Title: EG:25E8.1 – CG2918, isoform A, Drosophila melanogaster [O46067]

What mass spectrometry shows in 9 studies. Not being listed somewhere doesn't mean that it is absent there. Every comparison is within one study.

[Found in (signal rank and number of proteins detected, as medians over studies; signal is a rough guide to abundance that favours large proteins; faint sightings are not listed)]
S2R+ cells [rank 14 of 4200 (1 study)]
trachea [rank 120 of 700 (1 study)]
midgut [rank 280 of 1400 (3 studies, 130 to 340)]
head [rank 690 of 5300 (1 study)]

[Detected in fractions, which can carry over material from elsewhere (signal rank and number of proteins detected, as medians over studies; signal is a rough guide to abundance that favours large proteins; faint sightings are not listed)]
L2-4 cells, membranes [rank 120 of 3900 (1 study)]
S2 cells, lipid droplets [rank 180 of 4100 (1 study)]
L2-4 cells, soluble nuclear extract [rank 180 of 3800 (1 study)]
L2-4 cells, chromatin [rank 230 of 3400 (1 study)]
L2-4 cells, cytoplasm [rank 290 of 3300 (1 study)]
L2-4 cells, final pellet [rank 620 of 3300 (1 study)]

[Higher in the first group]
indirect flight muscles of adult Drosophila melanogaster | salm knockdown vs wild type | 2.2× (n=2)

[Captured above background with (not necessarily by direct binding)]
NeutrAvidin pull-downs of biotinylated proteins from fat body of Drosophila melanogaster larvae 6 h after wing imaginal disc ablation | Golgi Mgat2-TurboID vs cytosolic V5-TurboID labeling | 550× (n=3)
NeutrAvidin pull-downs of biotinylated proteins from fat body of Drosophila melanogaster larvae 6 h after wing imaginal disc ablation | ER BirA*G3-ER vs cytosolic V5-TurboID labeling | 390× (n=3)
NeutrAvidin pull-downs of biotinylated proteins from fat body of Drosophila melanogaster larvae 6 h after wing imaginal disc ablation | Golgi Mgat2-TurboID vs lacZ without TurboID | 220× (n=3)
NeutrAvidin pull-downs of biotinylated proteins from fat body of Drosophila melanogaster larvae 0 h after wing imaginal disc ablation | Golgi Mgat2-TurboID vs cytosolic V5-TurboID labeling | 1400× (n=3); this study has 4 more such comparisons
biotinylated proteins pulled down from larval hemolymph of Drosophila melanogaster expressing a biotin ligase in the fat body | Golgi Mgat2-TurboID vs cytosolic V5-TurboID | quantified only in Golgi Mgat2-TurboID (n=3)

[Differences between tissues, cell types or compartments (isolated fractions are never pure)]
Drosophila melanogaster | jump muscle vs flight muscle | 3.2× higher (n=2)